Title: Sus scrofa MGRN1 (E3 ubiquitin-protein ligase)

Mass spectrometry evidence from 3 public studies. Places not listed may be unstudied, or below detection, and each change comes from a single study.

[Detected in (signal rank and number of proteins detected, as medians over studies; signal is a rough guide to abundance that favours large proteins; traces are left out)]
caudate nucleus — rank 3100 of 5100 (1 study)
anterior pituitary cells — rank 3600 of 6400 (1 study)

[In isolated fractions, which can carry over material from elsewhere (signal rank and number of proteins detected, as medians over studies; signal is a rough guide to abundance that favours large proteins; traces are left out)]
gastric parietal cells, tubulovesicles — rank 470 of 2400 (1 study)